Equus caballus basic transcription factor 3 (BTF3)

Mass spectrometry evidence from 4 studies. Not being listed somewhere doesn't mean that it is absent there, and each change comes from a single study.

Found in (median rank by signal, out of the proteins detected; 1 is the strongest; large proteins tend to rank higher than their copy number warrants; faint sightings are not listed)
  myofibroblasts [rank 1500 of 3200 (1 study)]
  left ventricle [rank 1800 of 4500 (1 study)]
  right atrium [rank 1800 of 4800 (1 study)]
  right ventricle [rank 2000 of 4600 (1 study)]
  left atrium [rank 1700 of 3500 (2 studies, 1600 to 1800)]
  superficial digital flexor tendon [rank 3100 of 4600 (1 study)]